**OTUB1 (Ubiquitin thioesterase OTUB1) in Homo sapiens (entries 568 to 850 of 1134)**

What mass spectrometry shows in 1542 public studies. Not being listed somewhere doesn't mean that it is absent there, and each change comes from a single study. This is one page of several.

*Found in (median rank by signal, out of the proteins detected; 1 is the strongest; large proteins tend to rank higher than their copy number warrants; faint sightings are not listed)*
KM12SM cells  #1200 of 6700 (1 study)
naive pluripotent stem cells  #940 of 4300 (1 study)
peripheral blood leukemia cells  #1100 of 5600 (3 studies, 780 to 1200)
blood platelets  #730 of 2600 (4 studies, 590 to 980)
induced hepatocytes  #1100 of 5900 (1 study)
Tig120 fibroblasts  #850 of 3500 (1 study)
VM-Cub-1 cells  #710 of 2400 (1 study)
HFFF2 cells (Homo sapiens with Human betaherpesvirus 5)  #1200 of 6800 (1 study)
lymph node  #650 of 2000 (1 study)
HT-1080 cells  #1000 of 5000 (5 studies, 560 to 1200)
SKOV3-IP1 cells  #1200 of 6300 (1 study)
LS174T cells  #1000 of 4700 (2 studies, 770 to 1200)
SK-N-SH cells (Homo sapiens with Severe acute respiratory syndrome coronavirus 2)  #990 of 4600 (1 study)
MDA-MB-231 cells  #940 of 4100 (40 studies, middle half 740 to 1200)
neuroblastoma cells  #580 of 1600 (3 studies, 460 to 1800)
U937 cells  #1100 of 5400 (6 studies, 770 to 1600)
Hep3B2.1-7 cells  #1200 of 6600 (1 study)
IMR-32 cells  #820 of 3200 (1 study)
pancreatic tumor  #1000 of 5100 (4 studies, 680 to 1500)
cardiac microtissue  #840 of 3300 (1 study)
bone marrow mesenchymal stromal cells  #1000 of 4800 (2 studies, 810 to 1200)
adipose tissue mast cells  #800 of 3000 (1 study)
H4 neuroglioma cells  #860 of 3500 (1 study)
Flp-In T-REx 293 cells  #1300 of 8300 (1 study)
B cells  #790 of 2900 (3 studies, 560 to 2000)
PL-21 cells  #1100 of 5700 (1 study)
acute myeloid leukemia cells  #970 of 4300 (1 study)
lymphoblastoid cells  #890 of 3600 (2 studies, 640 to 1100)
skeletal muscle myotubes  #870 of 3400 (2 studies, 740 to 990)
SW480 and SW620 cells  #900 of 3700 (1 study)
MNT-1 cells  #1100 of 5800 (2 studies, 730 to 1500)
SK-N-SH cells  #860 of 3300 (1 study)
WI-38 cells  #750 of 2500 (1 study)
22Rv1 cells  #1100 of 5100 (9 studies, middle half 670 to 1200)
RD cells (Homo sapiens with Enterovirus A71)  #760 of 2600 (1 study)
Calu-3 cells  #1300 of 7400 (2 studies, 780 to 1800)
subcutaneous adipose tissue  #830 of 3100 (4 studies, 420 to 1100)
meningioma  #690 of 2100 (1 study)
Hs 578T cells  #1100 of 5600 (2 studies, 750 to 1500)
left ventricle  #1100 of 5000 (5 studies, 770 to 1400)
peripheral blood AML blasts  #1100 of 5500 (1 study)
intestinal organoid monolayers (Homo sapiens with microbial community)  #1200 of 6300 (1 study)
lung alveoli  #620 of 1700 (1 study)
LP-1 cells  #1400 of 8100 (1 study)
pancreatic islets  #1000 of 4700 (3 studies, 450 to 1200)
differentiated neural progenitor cells  #1200 of 5900 (1 study)
kidney cortex  #1000 of 4600 (2 studies, 780 to 1300)
bladder cancer cell lines  #1100 of 4900 (1 study)
myocardium  #800 of 2800 (1 study)
amygdala  #630 of 1700 (1 study)
aortic valve  #950 of 3800 (1 study)
HCT116 cells  #1100 of 5300 (33 studies, middle half 920 to 1500)
C-28/I2 cells  #950 of 3800 (1 study)
tumor-associated macrophages  #1000 of 4700 (2 studies, 570 to 1500)
pancreatic tumor stroma  #670 of 1900 (1 study)
NCI-H1568 cells  #1300 of 7200 (1 study)
myoblasts  #790 of 2700 (2 studies, 680 to 900)
SW1463 cells  #1400 of 8600 (1 study)
KM12L4a cells  #1200 of 5600 (1 study)
dorsal subventricular zone  #430 of 770 (1 study)
small airway  #790 of 2600 (1 study)
bone marrow stromal cells  #820 of 2800 (2 studies, 770 to 880)
BT-20 cells  #1200 of 6000 (2 studies, 490 to 1900)
LNCaP AI cells  #1300 of 6700 (1 study)
Huh7 cells  #1300 of 7000 (12 studies, middle half 1000 to 1600)
nasal secretions  #580 of 1400 (1 study)
cerebellar white matter  #470 of 890 (1 study)
TEX cells  #1300 of 6800 (1 study)
honeycomb cyst airway  #930 of 3500 (1 study)
WPMY-1 cells  #870 of 3100 (1 study)
foreskin fibroblasts  #860 of 3000 (3 studies, 540 to 2000)
PANC-1 and stellate cell co-culture  #740 of 2200 (1 study)
esophagus  #840 of 2800 (6 studies, 410 to 930)
choroid plexus organoids  #1300 of 6300 (1 study)
iPSC-derived macrophages  #1100 of 4500 (4 studies, 650 to 2200)
SK-MEL-2 cells  #1300 of 6600 (1 study)
kidney tubulointerstitium  #1300 of 6800 (1 study)
lung  #910 of 3200 (10 studies, middle half 650 to 1100)
adipocytes  #980 of 3700 (2 studies, 620 to 1300)
iPSC-derived neural cells  #1500 of 8300 (1 study)
placenta  #640 of 1600 (3 studies, 630 to 780)
A-498 cells  #1200 of 5300 (2 studies, 730 to 1600)
visceral adipose tissue  #770 of 2300 (3 studies, 490 to 1200)
placental villi (Homo sapiens with Zika virus)  #920 of 3200 (1 study)
brown adipocytes  #890 of 3100 (1 study)
mature scar  #610 of 1400 (1 study)
mesenchymal stem cells  #1300 of 6300 (3 studies, 710 to 1900)
colon submucosa/wall  #900 of 3000 (1 study)
vertebra  #1200 of 5700 (1 study)
CD3+ T cells  #920 of 3100 (1 study)
lateral ganglionic eminence  #460 of 770 (1 study)
H226 cells  #930 of 3100 (1 study)
ileum  #990 of 3500 (1 study)
subplate  #480 of 830 (1 study)
menstrual blood-derived mesenchymal stem cells  #590 of 1300 (1 study)
oral squamous cell carcinoma tissue  #690 of 1700 (1 study)
MAST109 cells  #1600 of 8700 (1 study)
ovarian carcinoma  #1100 of 4400 (1 study)
femoral artery  #1000 of 3600 (1 study)
prostate cancer cells  #1500 of 8400 (2 studies, 760 to 2300)
striatum  #490 of 840 (1 study)
3D intestinal model (Homo sapiens with Entamoeba histolytica)  #590 of 1200 (1 study)
ovary  #800 of 2300 (1 study)
mural thrombus  #700 of 1700 (1 study)
exocrine pancreas parenchyma  #840 of 2500 (1 study)
DKFZ-BT40 cells  #1300 of 5600 (1 study)
cerebellar cortex  #570 of 1100 (2 studies, 530 to 620)
KMS-34 cells  #1200 of 4700 (1 study)
SK-MEL-28 cells  #1400 of 7000 (2 studies, 1100 to 1800)
adipose-derived stem cells  #940 of 3100 (1 study)
sweat  #520 of 920 (2 studies, 500 to 530)
AML blasts  #1300 of 5800 (2 studies, 890 to 1700)
mitral valve  #940 of 3000 (1 study)
LNCaP-abl cells  #750 of 1900 (1 study)
BT-549 cells  #1300 of 5900 (4 studies, 420 to 2100)
H1944 cells  #890 of 2700 (1 study)
Huh7 cells (Homo sapiens with Severe acute respiratory syndrome coronavirus 2)  #1300 of 5900 (2 studies, 1000 to 1600)
leukocytes  #520 of 880 (1 study)
Mast97 cells  #1600 of 8700 (1 study)
JJN-3 cells  #1600 of 8400 (1 study)
MCF7-TR cells  #980 of 3100 (1 study)
bile  #780 of 2000 (2 studies, 650 to 920)
urinary bladder  #970 of 3100 (2 studies, 930 to 1000)
kidney tubules  #1200 of 5000 (1 study)
intervertebral disc (Homo sapiens with Mycobacterium tuberculosis)  #650 of 1400 (1 study)
RKO cells  #1300 of 5200 (9 studies, middle half 580 to 1900)
medial ganglionic eminence  #480 of 760 (1 study)
bronchoalveolar lavage fluid (Homo sapiens with Severe acute respiratory syndrome coronavirus 2)  #470 of 720 (1 study)
sputum  #830 of 2200 (2 studies, 700 to 950)
ovarian clear cell carcinoma cells  #1400 of 6100 (1 study)
OCI cells  #950 of 2900 (1 study)
gingiva  #670 of 1400 (1 study)
carotid atherosclerotic plaque  #980 of 3000 (2 studies, 710 to 1200)
right atrial appendage  #1100 of 3900 (1 study)
liver spheroids  #1400 of 5900 (1 study)
SEM cells  #1600 of 8100 (1 study)
Huh7 cells (Homo sapiens with Zika virus)  #760 of 1800 (1 study)
SNU-387 cells  #1400 of 6300 (2 studies, 1100 to 1700)
prostate  #900 of 2500 (3 studies, 190 to 1000)
epiretinal membrane  #600 of 1200 (1 study)
sonicate fluid  #770 of 1900 (2 studies, 500 to 1000)
cervical squamous cell carcinoma cells  #1400 of 6300 (1 study)
mesangial cells  #1500 of 6800 (1 study)
3D intestinal model  #600 of 1100 (1 study)
aortic smooth muscle cells  #1300 of 5300 (1 study)
786-O cells  #790 of 1900 (2 studies, 730 to 860)
right atrium  #1300 of 5200 (2 studies, 1000 to 1600)
SGBS preadipocytes  #930 of 2600 (1 study)
MRC-5 cells  #900 of 2400 (2 studies, 800 to 990)
bone marrow reticulocytes  #770 of 1700 (1 study)
HepaRG cells  #860 of 2200 (2 studies, 860 to 870)
gastric tumor stroma  #720 of 1500 (1 study)
glomeruli  #1100 of 3800 (2 studies, 940 to 1300)
interventricular septum  #1400 of 5400 (1 study)
Huh7 cells (Homo sapiens with Poliovirus)  #780 of 1800 (1 study)
SW1710 cells  #930 of 2500 (1 study)
HFFF-TERT fibroblasts  #1500 of 6900 (2 studies, 1300 to 1800)
skeletal muscle  #860 of 2200 (15 studies, middle half 690 to 1000)
ReN-derived astrocytes  #890 of 2300 (1 study)
Burkitt lymphoma tumor  #1300 of 4900 (1 study)
ABC-1 cells  #1100 of 3300 (1 study)
U1 cells (Homo sapiens with Human immunodeficiency virus 1)  #1500 of 6400 (1 study)
wound fluid  #510 of 750 (1 study)
duodenum  #720 of 1500 (1 study)
UMRC-2 cells  #920 of 2400 (1 study)
KCNR cells  #1800 of 8700 (1 study)
liver  #1300 of 4700 (20 studies, middle half 1000 to 1500)
cortical plate  #960 of 2600 (1 study)
lung adenocarcinoma cells  #1600 of 7100 (2 studies, 1300 to 1900)
HFE cells  #770 of 1700 (1 study)
HFFF-TERT fibroblasts (Homo sapiens with Vaccinia virus)  #1600 of 6900 (2 studies, 1300 to 1900)
skull  #1200 of 4200 (2 studies, 1000 to 1500)
GP2d cells  #1500 of 6200 (1 study)
ventricular zone  #970 of 2600 (1 study)
lung airway cells  #740 of 1500 (1 study)
trigeminal ganglion  #920 of 2300 (1 study)
kidney  #1100 of 3000 (9 studies, middle half 750 to 1100)
DKFZ-BT66 cells  #1500 of 5700 (1 study)
thrombus  #810 of 1800 (2 studies, 530 to 1100)
hepatocytes  #1200 of 4100 (7 studies, 1100 to 2500)
Huh-7 Lunet cells  #1000 of 2700 (1 study)
placental villi  #1100 of 3200 (1 study)
endometrial stromal cells  #700 of 1300 (1 study)
pericytes (Homo sapiens with Human immunodeficiency virus 1 with Severe acute respiratory syndrome coronavirus 2)  #1600 of 6500 (1 study)
pancreatic ductal adenocarcinoma cells  #740 of 1400 (1 study)
cerebrospinal fluid  #620 of 1000 (1 study)
HK-2 cells (Homo sapiens with Severe acute respiratory syndrome coronavirus 2)  #1300 of 4300 (1 study)
epithelial cells  #1100 of 2900 (1 study)
osteosarcoma cells  #1700 of 7100 (1 study)
SiHa cells (Homo sapiens with Human papillomavirus type 16)  #1200 of 3900 (1 study)
hepatic stellate cells  #1600 of 6400 (1 study)
heart left ventricle  #1100 of 3100 (5 studies, 1100 to 1600)
differentiated SH-SY5Y cells  #730 of 1300 (1 study)
giant cell tumor of bone cells  #1700 of 7000 (1 study)
HFF-1 cells (Homo sapiens with Human betaherpesvirus 5)  #1400 of 5100 (1 study)
fibroblastic foci  #900 of 2000 (2 studies, 580 to 1200)
AC16 cells (Homo sapiens with Severe acute respiratory syndrome coronavirus 2)  #1300 of 4400 (1 study)
143B cells  #1400 of 4500 (1 study)
bone marrow plasma cells  #1400 of 4900 (2 studies, 1100 to 1800)
myotubes  #1000 of 2500 (3 studies, 880 to 1700)
ileal surface epithelium  #660 of 1100 (1 study)
NCI-H929 cells  #1900 of 8500 (1 study)
skeletal muscle fibers  #980 of 2300 (6 studies, 630 to 1200)
metastatic pancreatic ductal adenocarcinoma tumor  #1700 of 7000 (1 study)
OCI-Ly1 cells  #1800 of 7900 (1 study)
epithelium overlying fibroblastic foci  #1000 of 2500 (1 study)
iPSC-derived skeletal muscle cells  #710 of 1200 (1 study)
HaCaT cells (Homo sapiens with Human alphaherpesvirus 1)  #1600 of 5800 (1 study)
pericytes (Homo sapiens with Severe acute respiratory syndrome coronavirus 2)  #1700 of 6500 (1 study)
NUGC cells  #990 of 2200 (1 study)
SNU-C5 cells (Homo sapiens with Escherichia coli)  #2000 of 9100 (1 study)
motor cortex  #1200 of 3000 (1 study)
pericytes  #1700 of 6500 (1 study)
C-33 A cells  #780 of 1400 (1 study)
MKN cells  #990 of 2200 (1 study)
amniotic fluid cells  #880 of 1800 (3 studies, 740 to 1000)
testis  #1300 of 3900 (2 studies, 680 to 2000)
craniopharyngioma  #1300 of 3600 (1 study)
hepatocyte spheroids  #1200 of 3200 (3 studies, 1100 to 1300)
breast  #1100 of 2600 (3 studies, 790 to 1700)
SNU-C5 cells  #1900 of 8000 (1 study)
carotid artery  #1000 of 2200 (1 study)
osteoblasts  #1800 of 7100 (1 study)
primary hepatocytes  #1600 of 4900 (3 studies, 860 to 1600)
ERα-CALUX cells  #1500 of 4700 (1 study)
triple-negative breast cancer cells  #1100 of 2300 (1 study)
saliva (microbial community with Homo sapiens)  #750 of 1100 (1 study)
heart  #1200 of 2800 (5 studies, 1000 to 1300)
amnion  #1000 of 2100 (1 study)
seminal vesicle  #960 of 1800 (1 study)
RMG-1 cells  #1100 of 2500 (1 study)
OKF6/TERT1 cells  #1500 of 4100 (1 study)
NCM460 cells  #830 of 1300 (1 study)
prostate tumor orthograft (Homo sapiens with Mus musculus)  #1300 of 3100 (1 study)
ascending colon  #1100 of 2300 (1 study)
appendix  #1000 of 2000 (1 study)
astrocytes (Homo sapiens with Severe acute respiratory syndrome coronavirus 2)  #1700 of 5600 (1 study)
fibroblasts  #1700 of 5700 (6 studies, 880 to 2900)
temporal artery  #1500 of 4200 (1 study)
muscle-tendon tissue  #1300 of 3000 (1 study)
AGS cells  #1700 of 5300 (3 studies, 840 to 2000)
occipital artery  #1500 of 4200 (1 study)
RT-112 cells  #1200 of 2600 (2 studies, 640 to 1700)
embryoid bodies  #2000 of 7200 (1 study)
NCH82 cells  #1200 of 2600 (1 study)
GSC456 glioblastoma stem cells  #2000 of 7000 (1 study)
pancreatic stroma  #1100 of 2000 (1 study)
melanoma tumor  #1300 of 2700 (1 study)
iPSC-derived cardioids  #1700 of 4600 (1 study)
spleen  #1400 of 3200 (1 study)
adrenal medulla  #1200 of 2400 (1 study)
myospheres  #1200 of 2500 (1 study)
MEL202 R625G-DEG cells  #2200 of 7900 (1 study)
Ishikawa cells  #1800 of 5400 (2 studies, 1000 to 2600)
astrocytes (Homo sapiens with Human immunodeficiency virus 1 with Severe acute respiratory syndrome coronavirus 2)  #1900 of 5600 (1 study)
glomerulus  #1100 of 1900 (3 studies, 880 to 1300)
drain fluid  #970 of 1500 (1 study)
trophectoderm-like cells  #2400 of 8600 (1 study)
KM12 cells  #1900 of 5500 (2 studies, 1300 to 2500)
synovial membrane  #2100 of 7000 (1 study)
thyroid  #1100 of 1900 (3 studies, 700 to 1200)
Huh7 cells (Homo sapiens with SARS coronavirus)  #2100 of 6500 (1 study)
decidua  #1100 of 1900 (1 study)
uterine fluid  #1300 of 2400 (1 study)
Huh7 cells (Homo sapiens with MERS coronavirus)  #2200 of 6900 (1 study)
OMM2.3 cells  #1500 of 3300 (1 study)
OV231 cells  #2200 of 7200 (1 study)
SF188 cells  #1400 of 2800 (1 study)
MKN45 cells  #1300 of 2400 (1 study)
bone marrow stromal stem cells  #1600 of 3700 (1 study)
fibroblasts (Homo sapiens with Murine respirovirus)  #2300 of 7300 (1 study)
RC-K8 cells  #2400 of 7800 (1 study)
Huh7 cells (Homo sapiens with Dengue virus)  #1200 of 1800 (1 study)
proximal tubular epithelial cells  #2200 of 6400 (1 study)
SCC-25 cells  #1600 of 3300 (1 study)
glioblastoma primary cells  #1600 of 3200 (1 study)
HSMM-C3 cells  #1800 of 4100 (1 study)
thoracic aorta  #2300 of 6800 (1 study)
C1R cells  #1300 of 2200 (1 study)
CuFi-5 cells  #1700 of 3700 (1 study)
left atrial appendage  #1300 of 2200 (1 study)
451Lu cells  #1800 of 4000 (1 study)
PEO1 cells  #2300 of 6300 (1 study)